## Plasmodium falciparum PF3D7_1206200, Eukaryotic translation initiation factor 3 subunit C [Q8I5Y3]

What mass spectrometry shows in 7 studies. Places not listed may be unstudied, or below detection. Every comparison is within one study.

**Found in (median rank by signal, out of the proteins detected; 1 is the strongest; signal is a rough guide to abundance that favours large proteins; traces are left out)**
  gametocytes | no. 210 of 4300 (1 study)
  cultured cells | no. 190 of 3500 (3 studies, 73 to 270)
  cultured cells (Plasmodium falciparum with Homo sapiens) | no. 260 of 2500 (1 study)
  asexual blood stage (Plasmodium falciparum with Homo sapiens) | no. 500 of 5900 (1 study)
  stage V gametocytes | no. 740 of 2300 (1 study)

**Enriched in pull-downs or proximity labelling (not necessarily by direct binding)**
  probe 1590 pull-down vs DMSO control — probe pull-downs from saponin-freed Plasmodium falciparum 3D7 blood-stage parasites — quantified only in probe 1590 (n=3)
  probe 1591 pull-down vs DMSO control — probe pull-downs from saponin-freed Plasmodium falciparum 3D7 blood-stage parasites — quantified only in probe 1591 (n=3)